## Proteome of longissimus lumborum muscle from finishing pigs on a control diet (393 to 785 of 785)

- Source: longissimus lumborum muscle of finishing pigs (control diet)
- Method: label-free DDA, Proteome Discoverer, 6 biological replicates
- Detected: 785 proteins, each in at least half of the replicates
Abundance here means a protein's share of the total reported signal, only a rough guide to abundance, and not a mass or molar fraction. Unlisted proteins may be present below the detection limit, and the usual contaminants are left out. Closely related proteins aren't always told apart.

- PHKB, Phosphorylase b kinase regulatory subunit: 29 ppm
- P62802, Histone H4: 29 ppm, seen in 5 of 6
- TNS1, Tensin 1: 29 ppm
- MARCKSL1, MARCKS like 1: 29 ppm
- RCN3, Reticulocalbin 3: 28 ppm, seen in 5 of 6
- RTN4, Reticulon: 28 ppm
- UGP2, UTP--glucose-1-phosphate uridylyltransferase: 28 ppm, seen in 5 of 6
- ARFGAP2, ADP ribosylation factor GTPase activating protein 2: 28 ppm
- MAP3K7CL, Uncharacterized protein: 28 ppm, seen in 5 of 6
- CACNA1S, Voltage-dependent L-type calcium channel subunit alpha: 28 ppm
- HPX, Hemopexin: 28 ppm
- HMGN3, High mobility group nucleosomal binding domain 3: 27 ppm, seen in 5 of 6
- EIF4A2, Eukaryotic translation initiation factor 4A2: 27 ppm, seen in 4 of 6
- REEP5, Receptor expression-enhancing protein: 27 ppm
- UQCRC2, Ubiquinol-cytochrome c reductase core protein 2: 27 ppm
- NDUFB10, NADH:ubiquinone oxidoreductase subunit B10: 27 ppm
- RPL8, 60S ribosomal protein L8: 27 ppm
- A0A5G2QM05, Ig-like domain-containing protein: 27 ppm, seen in 5 of 6
- EWSR1, EWS RNA binding protein 1: 26 ppm, seen in 5 of 6
- CAVIN2, Caveolae associated protein 2: 26 ppm
- LOC110261249, 40S ribosomal protein S30: 26 ppm
- EIF4G1, Eukaryotic translation initiation factor 4 gamma 1: 26 ppm
- TAGLN, Transgelin: 26 ppm
- RANBP1, RAN binding protein 1: 25 ppm
- RNH1, Ribonuclease inhibitor: 25 ppm
- DLD, Dihydrolipoyl dehydrogenase: 25 ppm
- HBS1L, HBS1 like translational GTPase: 25 ppm, seen in 4 of 6
- SDHA, Succinate dehydrogenase [ubiquinone] flavoprotein subunit, mitochondrial: 25 ppm
- SNAP23, Synaptosomal-associated protein: 25 ppm, seen in 5 of 6
- HMGB2, High mobility group protein B2: 24 ppm
- UQCRFS1, Ubiquinol-cytochrome c reductase, Rieske iron-sulfur polypeptide 1: 24 ppm, seen in 5 of 6
- PERM1, Uncharacterized protein: 24 ppm
- SPTAN1, Spectrin alpha, non-erythrocytic 1: 24 ppm
- PHKA1, Phosphorylase b kinase regulatory subunit: 23 ppm, seen in 5 of 6
- COQ9, Ubiquinone biosynthesis protein: 23 ppm
- DBNL, Drebrin like: 23 ppm
- DLST, Dihydrolipoyllysine-residue succinyltransferase component of 2-oxoglutarate dehydrogenase complex, mitochondrial: 22 ppm
- EPB41, Erythrocyte membrane protein band 4.1: 22 ppm
- ERH, Enhancer of rudimentary homolog: 22 ppm
- BTF3, Transcription factor BTF3: 22 ppm
- MECP2, Methyl-CpG-binding protein 2: 22 ppm
- A0A287AEV6, Uncharacterized protein: 22 ppm
- FGA, Fibrinogen alpha chain: 22 ppm
- CTSL, Procathepsin L: 21 ppm
- MSN, Moesin: 21 ppm
- CKAP4, Uncharacterized protein: 21 ppm
- SYPL2, Synaptophysin like 2: 21 ppm, seen in 5 of 6
- SLC25A12, Calcium-binding mitochondrial carrier protein Aralar1: 21 ppm
- SKP1, S-phase kinase associated protein 1: 21 ppm
- WDR44, WD repeat domain 44: 20 ppm
- LASP1, LIM and SH3 domain protein 1: 20 ppm
- PDHA1, Pyruvate dehydrogenase E1 component subunit alpha: 20 ppm
- HOMER1, Homer scaffold protein 1: 20 ppm
- SPR, Sepiapterin reductase: 20 ppm
- ETFB, Electron transfer flavoprotein subunit beta: 20 ppm
- UBE2V2, UBIQUITIN_CONJUGAT_2 domain-containing protein: 20 ppm
- YAP1, Yes associated protein 1: 19 ppm, seen in 5 of 6
- DYNC1LI2, Dynein light intermediate chain: 19 ppm
- CAV3, Caveolin-3: 19 ppm
- PLIN3, Perilipin-3: 19 ppm
- PHKG1, Phosphorylase kinase gamma 1: 19 ppm, seen in 5 of 6
- ITGB1, Integrin beta-1: 19 ppm
- GDI2, Rab GDP dissociation inhibitor: 19 ppm
- SET, Uncharacterized protein: 19 ppm
- IDH3A, Isocitrate dehydrogenase: 19 ppm
- NFU1, NFU1 iron-sulfur cluster scaffold: 19 ppm
- PGRMC2, Uncharacterized protein: 19 ppm
- FAM136A, Uncharacterized protein: 18 ppm
- MIA3, MIA SH3 domain ER export factor 3: 18 ppm
- NDUFA5, NADH:ubiquinone oxidoreductase subunit A5: 18 ppm
- TSC22D1, TSC22 domain family member 1: 18 ppm
- AVEN, Apoptosis and caspase activation inhibitor: 18 ppm
- PGRMC1, Membrane-associated progesterone receptor component 1: 17 ppm
- NUCKS1, Nuclear casein kinase and cyclin dependent kinase substrate 1: 17 ppm
- SMYD1, SET and MYND domain containing 1: 17 ppm, seen in 4 of 6
- TMEM268, V-type proton ATPase subunit G: 17 ppm
- SMPDL3B, Sphingomyelin phosphodiesterase acid like 3B: 17 ppm
- SH3BGRL, Uncharacterized protein: 17 ppm
- NNT, NAD(P) transhydrogenase, mitochondrial isoform X1: 17 ppm
- PPP1R14C, Protein phosphatase 1 regulatory inhibitor subunit 14C: 17 ppm
- METAP2, Methionine aminopeptidase 2: 17 ppm, seen in 5 of 6
- CHCHD10, Coiled-coil-helix-coiled-coil-helix domain containing 10: 17 ppm
- EPB41L2, Erythrocyte membrane protein band 4.1 like 2: 17 ppm
- IMPA1, Inositol-1-monophosphatase: 17 ppm
- RPS19, Small ribosomal subunit protein eS19: 16 ppm, seen in 5 of 6
- EIF2S2, Eukaryotic translation initiation factor 2 subunit beta: 16 ppm
- RHOA, Ras homolog family member A: 16 ppm, seen in 5 of 6
- PPP1R12B, Protein phosphatase 1 regulatory subunit: 16 ppm
- NDRG2, NDRG family member 2: 16 ppm
- SERPINA1, Alpha-1-antitrypsin: 16 ppm
- ATP5PB, ATP synthase peripheral stalk-membrane subunit b: 16 ppm
- TOR1AIP1, Torsin 1A interacting protein 1: 16 ppm
- HIBADH, 3-hydroxyisobutyrate dehydrogenase: 15 ppm
- HNRNPDL, Heterogeneous nuclear ribonucleoprotein D like: 15 ppm
- CAMK2A, Calcium/calmodulin dependent protein kinase II alpha: 15 ppm
- TIMM10, Translocase of inner mitochondrial membrane 10: 15 ppm, seen in 5 of 6
- A0A287BNL5, Uncharacterized protein: 15 ppm, seen in 5 of 6
- ATP5PO, ATP synthase subunit O, mitochondrial: 15 ppm
- APOH, Apolipoprotein H: 15 ppm
- NCBP1, Nuclear cap binding protein subunit 1: 15 ppm
- A0A286ZV66, Ig-like domain-containing protein: 15 ppm
- A0A5G2QPX6, PDZ domain-containing protein: 14 ppm, seen in 5 of 6
- PALLD, Palladin isoform X1: 14 ppm
- ARL6IP5, PRA1 family protein 3: 14 ppm, seen in 5 of 6
- ACSL1, Acyl-CoA synthetase long chain family member 1: 14 ppm
- ATP1A1, Sodium/potassium-transporting ATPase subunit alpha: 14 ppm
- BLMH, Bleomycin hydrolase: 14 ppm
- LSP1, Lymphocyte specific protein 1: 14 ppm, seen in 5 of 6
- PSMA2, Proteasome subunit alpha type: 14 ppm
- REEP1, Receptor expression-enhancing protein: 14 ppm
- OGDH, 2-oxoglutarate dehydrogenase, mitochondrial: 14 ppm
- PRRC2C, Proline rich coiled-coil 2C: 14 ppm
- UBA1, Ubiquitin like modifier activating enzyme 1: 14 ppm
- HSPB8, Heat shock protein family B (small) member 8: 14 ppm, seen in 5 of 6
- MANF, Uncharacterized protein: 14 ppm
- AKT1S1, AKT1 substrate 1: 14 ppm
- PRX, Periaxin: 13 ppm
- PRELP, Prolargin: 13 ppm, seen in 5 of 6
- PALM2AKAP2, AKAP2_C domain-containing protein: 13 ppm
- CD9, Tetraspanin: 13 ppm
- ALDH9A1, 4-trimethylaminobutyraldehyde dehydrogenase: 13 ppm
- ATP5MG, ATP synthase subunit: 13 ppm
- CABP1, Malectin domain-containing protein: 13 ppm
- ANXA5, Annexin: 13 ppm
- NDUFS1, NADH:ubiquinone oxidoreductase core subunit S1: 13 ppm
- SGCG, Uncharacterized protein: 13 ppm
- CANX, Calnexin: 13 ppm
- RPS25, 40S ribosomal protein S25: 13 ppm, seen in 5 of 6
- BCL2L13, BCL2 like 13: 13 ppm
- ETFA, Electron transfer flavoprotein subunit alpha: 13 ppm, seen in 5 of 6
- CD81, Tetraspanin: 12 ppm
- NME2, Nucleoside diphosphate kinase B: 12 ppm
- NPEPPS, Aminopeptidase: 12 ppm, seen in 5 of 6
- PSMB4, Proteasome subunit beta: 12 ppm
- SYPL1, Synaptophysin like 1: 12 ppm
- SNAP29, Synaptosome associated protein 29: 12 ppm, seen in 5 of 6
- HCLS1, Hematopoietic cell-specific Lyn substrate 1: 12 ppm
- EEF1G, Elongation factor 1-gamma: 12 ppm
- SLC25A3, Uncharacterized protein: 12 ppm, seen in 5 of 6
- PGP, Phosphoglycolate phosphatase: 12 ppm
- PDIA4, Protein disulfide-isomerase: 12 ppm
- AK2, Uncharacterized protein: 12 ppm
- PPP3CA, Serine/threonine-protein phosphatase: 12 ppm
- IGHM, Ig mu chain C region: 12 ppm
- HYPK, Huntingtin interacting protein K: 12 ppm
- ACADL, Long-chain specific acyl-CoA dehydrogenase, mitochondrial: 12 ppm, seen in 4 of 6
- KPNA3, Importin subunit alpha: 12 ppm
- GMPR, GMP reductase: 12 ppm, seen in 5 of 6
- DHRS7C, Dehydrogenase/reductase 7C: 12 ppm, seen in 5 of 6
- HADH, Hydroxyacyl-coenzyme A dehydrogenase, mitochondrial: 12 ppm
- FAM162A, Family with sequence similarity 162 member A: 11 ppm
- BPGM, Phosphoglycerate mutase: 11 ppm
- BGN, Biglycan: 11 ppm, seen in 4 of 6
- A1BG, Alpha-1B-glycoprotein: 11 ppm
- THY1, Thy-1 cell surface antigen: 11 ppm
- PSMA4, Proteasome subunit beta: 11 ppm
- HSPA4, Heat shock protein family A (Hsp70) member 4: 11 ppm
- CYB5A, Cytochrome b5: 11 ppm, seen in 5 of 6
- PEA15, Proliferation and apoptosis adaptor protein 15: 11 ppm
- SLMAP, Sarcolemma associated protein: 11 ppm
- NDUFB8, NADH dehydrogenase [ubiquinone] 1 beta subcomplex subunit 8, mitochondrial: 11 ppm
- HSP90AB1, Heat shock protein 90 alpha family class B member 1: 11 ppm
- ACY1, Aminoacylase-1: 11 ppm
- ANP32E, Uncharacterized protein: 10 ppm, seen in 4 of 6
- AGFG1, Arf-GAP domain and FG repeat-containing protein 1 isoform 2: 10 ppm
- PPP2R1A, Serine/threonine-protein phosphatase 2A 65 kDa regulatory subunit A alpha isoform: 10 ppm
- DPYSL2, Dihydropyrimidinase like 2: 10 ppm
- NDUFA13, Uncharacterized protein: 10 ppm
- DUSP3, Dual specificity protein phosphatase: 10 ppm
- HHATL, Hedgehog acyltransferase like: 10 ppm
- CMBL, Carboxymethylenebutenolidase homolog: 10 ppm, seen in 4 of 6
- RPSA, Small ribosomal subunit protein uS2: 10 ppm, seen in 4 of 6
- CYC1, Cytochrome c1: 10 ppm, seen in 4 of 6
- BOLA1, BolA family member 1: 9.9 ppm
- COX6C, Cytochrome c oxidase subunit 6C: 9.9 ppm
- SGCA, Sarcoglycan alpha: 9.7 ppm
- CAPN1, Calpain-1 catalytic subunit: 9.7 ppm
- SLC44A2, Choline transporter-like protein 2: 9.7 ppm, seen in 5 of 6
- HSP90B1, Endoplasmin: 9.5 ppm, seen in 5 of 6
- PSMA7, Proteasome subunit alpha type: 9.5 ppm
- PPP1R11, Protein phosphatase 1: 9.5 ppm
- SSR1, Uncharacterized protein: 9.5 ppm
- YWHAB, Tyrosine 3-monooxygenase/tryptophan 5-monooxygenase activation protein beta: 9.4 ppm
- PDHB, Pyruvate dehydrogenase E1 component subunit beta: 9.3 ppm
- SGTA, Small glutamine rich tetratricopeptide repeat containing alpha: 9.2 ppm
- SELENOM, Sep15_SelM domain-containing protein: 9.2 ppm
- SAR1B, Small COPII coat GTPase SAR1B: 9.2 ppm
- RPL12, Uncharacterized protein: 9.2 ppm, seen in 5 of 6
- MAP1B, Microtubule associated protein 1B: 9.1 ppm, seen in 4 of 6
- MYO18B, Myosin XVIIIB: 9 ppm, seen in 5 of 6
- CAP2, Adenylyl cyclase-associated protein: 9 ppm, seen in 5 of 6
- CKMT1, Creatine kinase U-type, mitochondrial: 8.9 ppm
- PXN, Uncharacterized protein: 8.9 ppm
- CCDC9, Coiled-coil domain containing 9: 8.9 ppm, seen in 5 of 6
- COL14A1, Collagen type XIV alpha 1 chain: 8.7 ppm, seen in 5 of 6
- CAND2, Cullin associated and neddylation dissociated 2 (putative): 8.6 ppm
- HADHA, Trifunctional enzyme subunit alpha, mitochondrial: 8.6 ppm, seen in 4 of 6
- KPNB1, Importin subunit beta-1: 8.5 ppm, seen in 5 of 6
- PSME1, Proteasome activator complex subunit 1: 8.3 ppm
- NUP62, Nucleoporin 62: 8.3 ppm, seen in 5 of 6
- FABP5, FABP domain-containing protein: 8.3 ppm
- MIF, Macrophage migration inhibitory factor: 8.2 ppm, seen in 4 of 6
- SOD3, Superoxide dismutase: 8.1 ppm
- LTA4H, Leukotriene A(4) hydrolase: 8.1 ppm
- S100A13, Protein S100-A13: 8 ppm, seen in 5 of 6
- XIRP2, Xin actin binding repeat containing 2: 8 ppm
- LRRC20, Leucine rich repeat containing 20: 7.9 ppm, seen in 5 of 6
- UBE2B, Ubiquitin-conjugating enzyme E2 B: 7.9 ppm, seen in 5 of 6
- AIMP1, Aminoacyl tRNA synthetase complex interacting multifunctional protein 1: 7.9 ppm, seen in 5 of 6
- OGN, Osteoglycin: 7.8 ppm, seen in 5 of 6
- NDUFS5, Uncharacterized protein: 7.8 ppm, seen in 5 of 6
- NDUFV1, NADH dehydrogenase [ubiquinone] flavoprotein 1, mitochondrial: 7.8 ppm
- HNRNPA2B1, Heterogeneous nuclear ribonucleoprotein A2/B1: 7.8 ppm
- CCT2, Chaperonin containing TCP1 subunit 2: 7.7 ppm, seen in 5 of 6
- CAVIN3, Caveolae associated protein 3: 7.7 ppm
- DAZAP1, DAZ associated protein 1: 7.7 ppm
- SETD7, SET domain containing 7, histone lysine methyltransferase: 7.6 ppm, seen in 5 of 6
- TXLNB, Taxilin beta: 7.6 ppm
- BOLA2B, BolA-like protein 2: 7.6 ppm
- PTER, Phosphotriesterase related: 7.6 ppm, seen in 5 of 6
- NDUFB4, NADH:ubiquinone oxidoreductase subunit B4: 7.5 ppm, seen in 5 of 6
- A0A5G2QXZ4, Glutathione S-transferase: 7.4 ppm, seen in 4 of 6
- UQCR10, Ubiquinol-cytochrome c reductase complex: 7.4 ppm
- HAGH, Hydroxyacylglutathione hydrolase, mitochondrial isoform 1: 7.4 ppm
- SYNJ2BP, Synaptojanin 2 binding protein: 7.4 ppm
- ESD, S-formylglutathione hydrolase: 7.3 ppm
- PSMB6, Proteasome subunit beta: 7.3 ppm
- IRS1, Insulin receptor substrate 1: 7.3 ppm, seen in 5 of 6
- OXCT1, Succinyl-CoA:3-ketoacid coenzyme A transferase 1, mitochondrial: 7.2 ppm
- AFDN, Afadin, adherens junction formation factor: 7.2 ppm, seen in 5 of 6
- ALDH4A1, Multifunctional fusion protein: 7.2 ppm
- KERA, Keratocan: 7.1 ppm, seen in 4 of 6
- KLHL40, Kelch like family member 40: 7.1 ppm, seen in 5 of 6
- ACADM, Medium-chain specific acyl-CoA dehydrogenase, mitochondrial: 7 ppm
- PSMC1, 26S protease regulatory subunit 4: 7 ppm, seen in 5 of 6
- RPL29, Large ribosomal subunit protein eL29: 6.9 ppm, seen in 5 of 6
- CYB5B, Cytochrome b5 heme-binding domain-containing protein: 6.9 ppm, seen in 5 of 6
- HMGN5, High mobility group nucleosome-binding domain-containing protein 5: 6.9 ppm, seen in 5 of 6
- PSMB1, Proteasome subunit beta: 6.9 ppm
- PDCD6IP, BRO1 domain-containing protein: 6.8 ppm
- CAV2, Caveolin-2: 6.7 ppm, seen in 5 of 6
- IGFBP5, Insulin-like growth factor-binding protein 5: 6.7 ppm
- CRYBG3, Crystallin beta-gamma domain containing 3: 6.7 ppm
- PCYOX1, Prenylcysteine oxidase 1: 6.5 ppm, seen in 5 of 6
- HADHB, Uncharacterized protein: 6.4 ppm
- AMBP, Protein AMBP: 6.4 ppm, seen in 5 of 6
- CAPN3, Calpain-3: 6.3 ppm, seen in 5 of 6
- SERPINH1, SERPIN domain-containing protein: 6.3 ppm
- PEX19, Uncharacterized protein: 6.3 ppm, seen in 5 of 6
- ABRA, Actin-binding Rho-activating protein: 6.2 ppm
- GAMT, Guanidinoacetate N-methyltransferase: 6.2 ppm
- ICMT, 60S ribosomal protein L22: 6.1 ppm
- ACADS, Short-chain-specific acyl-CoA dehydrogenase, mitochondrial: 6.1 ppm, seen in 4 of 6
- LMCD1, LIM and cysteine-rich domains protein 1: 6.1 ppm, seen in 5 of 6
- FABP4, Fatty acid-binding protein, adipocyte: 6 ppm
- LOC100156325, SERPIN domain-containing protein: 6 ppm
- A0A287A0X6, Laminin G domain-containing protein: 5.8 ppm
- MAST4, Microtubule associated serine/threonine kinase family member 4: 5.7 ppm, seen in 5 of 6
- NDUFA2, NADH dehydrogenase [ubiquinone] 1 alpha subcomplex subunit 2: 5.7 ppm
- CD36, CD36 molecule: 5.7 ppm
- CCT3, T-complex protein 1 subunit gamma: 5.6 ppm, seen in 3 of 6
- CCT8, Chaperonin containing TCP1 subunit 8: 5.6 ppm, seen in 4 of 6
- ACBD7, Acyl-CoA binding domain containing 7: 5.6 ppm
- CD59, CD59 glycoprotein: 5.6 ppm
- TIMM44, Mitochondrial import inner membrane translocase subunit TIM44: 5.5 ppm
- RPL27, Large ribosomal subunit protein eL27: 5.5 ppm, seen in 5 of 6
- SYNCRIP, Synaptotagmin binding cytoplasmic RNA interacting protein: 5.4 ppm
- CCT5, Chaperonin containing TCP1 subunit 5: 5.4 ppm, seen in 5 of 6
- ACADVL, Acyl-CoA dehydrogenase very long chain: 5.3 ppm
- LOC110258323, Protein S100: 5.3 ppm
- SMTNL1, Calponin-homology (CH) domain-containing protein: 5.3 ppm, seen in 5 of 6
- SUMO1, Small ubiquitin-related modifier 1: 5.3 ppm, seen in 4 of 6
- COL15A1, Collagen type XV alpha 1 chain: 5.3 ppm
- ATXN2, Ataxin 2: 5.3 ppm
- BASP1, Uncharacterized protein: 5.1 ppm
- GPD2, Glycerol-3-phosphate dehydrogenase 2: 5.1 ppm, seen in 5 of 6
- OBSCN, Uncharacterized protein: 5 ppm
- RPS3, 40S ribosomal protein S3: 5 ppm, seen in 5 of 6
- ALYREF, Aly/REF export factor: 4.8 ppm
- ABI3BP, ABI family member 3 binding protein: 4.8 ppm, seen in 4 of 6
- SLC9A3R2, SLC9A3 regulator 2: 4.8 ppm
- TUFM, Elongation factor Tu: 4.8 ppm
- NDUFS3, NADH dehydrogenase ubiquinone iron-sulfur protein 3, mitochondrial: 4.8 ppm, seen in 5 of 6
- CAT, Catalase: 4.7 ppm
- OLA1, Obg-like ATPase 1: 4.7 ppm
- DNPEP, Aspartyl aminopeptidase: 4.7 ppm, seen in 5 of 6
- DDRGK1, DDRGK domain-containing protein 1: 4.7 ppm
- AHCY, Adenosylhomocysteinase: 4.6 ppm, seen in 4 of 6
- GRPEL1, GrpE protein homolog: 4.6 ppm
- ADSL, Adenylosuccinate lyase: 4.6 ppm, seen in 4 of 6
- LAP3, Cytosol aminopeptidase: 4.6 ppm, seen in 3 of 6
- HSD17B10, Hydroxysteroid 17-beta dehydrogenase 10: 4.3 ppm
- FAM107B, Uncharacterized protein: 4.2 ppm
- LOC396684, SERPIN domain-containing protein: 4.2 ppm
- ALDH7A1, Aldehyde dehydrogenase 7 family member A1: 4.1 ppm, seen in 4 of 6
- DST, Dystonin: 4.1 ppm, seen in 5 of 6
- PSMB2, Proteasome subunit beta: 4.1 ppm, seen in 5 of 6
- ANXA1, Annexin: 4.1 ppm, seen in 5 of 6
- FAM114A2, Family with sequence similarity 114 member A2: 4.1 ppm
- GATD3A, Uncharacterized protein: 4 ppm, seen in 5 of 6
- RWDD1, RWD domain containing 1: 4 ppm, seen in 4 of 6
- NDUFC2, NADH dehydrogenase [ubiquinone] 1 subunit C2: 4 ppm, seen in 4 of 6
- WDR1, WD repeat domain 1: 3.9 ppm
- TMEM263, Transmembrane protein 263: 3.9 ppm
- FDX1, Adrenodoxin, mitochondrial: 3.9 ppm, seen in 5 of 6
- PHB2, Prohibitin: 3.8 ppm
- CLCC1, Chloride channel CLIC like 1: 3.8 ppm, seen in 5 of 6
- NDUFA10, NADH dehydrogenase [ubiquinone] 1 alpha subcomplex subunit 10, mitochondrial: 3.8 ppm, seen in 4 of 6
- LOC110256483, Carbonyl reductase (NADPH): 3.8 ppm, seen in 4 of 6
- GFER, Sulfhydryl oxidase: 3.8 ppm, seen in 5 of 6
- CHMP1A, Uncharacterized protein: 3.7 ppm
- ANKRD2, Ankyrin repeat domain 2: 3.7 ppm, seen in 3 of 6
- LOC100522401, CAP-ZIP_m domain-containing protein: 3.6 ppm, seen in 3 of 6
- SUCLA2, Succinate--CoA ligase: 3.6 ppm, seen in 5 of 6
- PLIN1, Uncharacterized protein: 3.5 ppm
- LRPAP1, Alpha-2-macroglobulin receptor-associated protein: 3.5 ppm
- ABCF1, ATP-binding cassette sub-family F member 1: 3.4 ppm, seen in 4 of 6
- RPL18, 60S ribosomal protein L18: 3.4 ppm, seen in 4 of 6
- RPL13, 60S ribosomal protein L13: 3.4 ppm, seen in 5 of 6
- SYNM, IF rod domain-containing protein: 3.4 ppm, seen in 4 of 6
- RAP1B, RAP1B, member of RAS oncogene family: 3.3 ppm
- NUTF2, Nuclear transport factor 2: 3.3 ppm
- ADIPOQ, C1q domain-containing protein: 3.3 ppm
- C1H18orf25, Chromosome 18 open reading frame 25: 3.3 ppm, seen in 5 of 6
- LTBP4, Latent transforming growth factor beta binding protein 4: 3.3 ppm, seen in 4 of 6
- RPL15, Ribosomal protein L15: 3.3 ppm, seen in 5 of 6
- NDUFAF8, NADH:ubiquinone oxidoreductase complex assembly factor 8: 3.2 ppm, seen in 5 of 6
- PODXL, Podocalyxin: 3.2 ppm, seen in 5 of 6
- CRAT, Carnitine O-acetyltransferase: 3.1 ppm, seen in 5 of 6
- RPLP0, Large ribosomal subunit protein uL10: 3.1 ppm, seen in 4 of 6
- SLAIN2, SLAIN motif family member 2: 3 ppm, seen in 5 of 6
- CLEC3B, C-type lectin domain family 3 member B: 3 ppm
- NAXD, ATP-dependent (S)-NAD(P)H-hydrate dehydratase: 2.9 ppm, seen in 4 of 6
- ADGRE5, Adhesion G protein-coupled receptor E5: 2.9 ppm, seen in 5 of 6
- PA2G4, Proliferation-associated 2G4: 2.9 ppm, seen in 5 of 6
- ACIN1, Apoptotic chromatin condensation inducer 1: 2.9 ppm, seen in 3 of 6
- MYBBP1A, MYB binding protein 1a: 2.7 ppm
- IPO5, Uncharacterized protein: 2.7 ppm, seen in 3 of 6
- IMMT, MICOS complex subunit MIC60: 2.7 ppm, seen in 5 of 6
- A2M, Alpha-2-macroglobulin: 2.6 ppm, seen in 3 of 6
- CDC42, Cell division control protein 42 homolog: 2.6 ppm, seen in 5 of 6
- ACOT4, Acyl-CoA thioesterase 4: 2.4 ppm, seen in 5 of 6
- RPL4, 60S ribosomal protein L4: 2.4 ppm, seen in 5 of 6
- PRKAR2A, cAMP-dependent protein kinase type II-alpha regulatory subunit: 2.4 ppm, seen in 3 of 6
- COL6A3, Collagen type VI alpha 3 chain: 2.4 ppm
- GSTO1, Glutathione S-transferase omega-1: 2.4 ppm, seen in 4 of 6
- DDAH2, Dimethylarginine dimethylaminohydrolase 2: 2.4 ppm
- RPS13, Small ribosomal subunit protein uS15: 2.3 ppm
- PSMB7, Proteasome subunit beta type-7: 2.2 ppm, seen in 5 of 6
- NDUFS2, NADH dehydrogenase ubiquinone iron-sulfur protein 2, mitochondrial isoform 1: 2.2 ppm
- HSPG2, Heparan sulfate proteoglycan 2: 2.2 ppm, seen in 5 of 6
- CCT7, T-complex protein 1 subunit eta: 2.1 ppm, seen in 5 of 6
- CYB5R3, NADH-cytochrome b5 reductase 3: 2.1 ppm, seen in 3 of 6
- PVR, Uncharacterized protein: 2.1 ppm, seen in 4 of 6
- SNCA, Alpha-synuclein: 2.1 ppm, seen in 5 of 6
- FGB, Fibrinogen beta chain: 2 ppm, seen in 4 of 6
- EHD1, EH domain containing 1: 2 ppm, seen in 3 of 6
- CCT4, T-complex protein 1 subunit delta: 1.9 ppm, seen in 5 of 6
- LOC100522130, FAA_hydrolase domain-containing protein: 1.9 ppm, seen in 5 of 6
- RACK1, Small ribosomal subunit protein RACK1: 1.9 ppm, seen in 5 of 6
- LAMA2, Uncharacterized protein: 1.9 ppm, seen in 4 of 6
- DHDH, Uncharacterized protein: 1.8 ppm, seen in 4 of 6
- FOLR2, Folate receptor beta: 1.8 ppm
- RTN3, Reticulon: 1.7 ppm, seen in 5 of 6
- NID1, Nidogen 1: 1.6 ppm, seen in 4 of 6
- RPS2, Ribosomal protein S2: 1.5 ppm, seen in 4 of 6
- SNTB1, Syntrophin beta 1: 1.5 ppm, seen in 4 of 6
- UNC45B, TPR_REGION domain-containing protein: 1.4 ppm, seen in 3 of 6
- PDIA6, Thioredoxin domain-containing protein: 1.4 ppm, seen in 3 of 6
- HNRNPD, Heterogeneous nuclear ribonucleoprotein D: 1.4 ppm, seen in 5 of 6
- GPS1, G protein pathway suppressor 1: 1.4 ppm, seen in 5 of 6
- RPS18, Small ribosomal subunit protein uS13: 1.3 ppm, seen in 4 of 6
- CLTC, Clathrin heavy chain: 1.3 ppm, seen in 4 of 6
- DYSF, Dysferlin: 1.2 ppm, seen in 5 of 6
- RPL27A, 60S ribosomal protein L27a: 1.2 ppm, seen in 3 of 6
- PALM, Paralemmin-1: 1.2 ppm, seen in 3 of 6
- PSMC3, Proteasome 26S subunit, ATPase 3: 1.2 ppm, seen in 3 of 6
- ALDH6A1, Aldehyde dehydrogenase 6 family member A1: 1.2 ppm
- CDK5RAP1, Uncharacterized protein: 1.2 ppm, seen in 4 of 6
- CNN1, Calponin: 1.1 ppm, seen in 4 of 6
- SELENBP1, Selenium binding protein 1: 0.96 ppm, seen in 3 of 6
- COL6A2, Collagen type VI alpha 2 chain: 0.95 ppm, seen in 3 of 6
- DDOST, Dolichyl-diphosphooligosaccharide--protein glycosyltransferase 48 kDa subunit: 0.95 ppm, seen in 3 of 6
- ACTR1A, Alpha-centractin: 0.89 ppm, seen in 4 of 6
- COL6A1, Collagen type VI alpha 1 chain: 0.79 ppm, seen in 3 of 6
- TCP1, Uncharacterized protein: 0.78 ppm, seen in 3 of 6
- LOC100157017, Uncharacterized protein: 0.68 ppm, seen in 3 of 6
- OTUD6B, OTU domain containing 6B: 0.66 ppm, seen in 5 of 6
- VDAC3, Non-selective voltage-gated ion channel VDAC3: 0.63 ppm, seen in 3 of 6
- ECHS1, Enoyl-CoA hydratase, mitochondrial: 0.61 ppm, seen in 4 of 6
- RPL14, Large ribosomal subunit protein eL14: 0.59 ppm, seen in 3 of 6
- SPARC, SPARC: 0.58 ppm, seen in 3 of 6
- RPL7, Uncharacterized protein: 0.47 ppm, seen in 3 of 6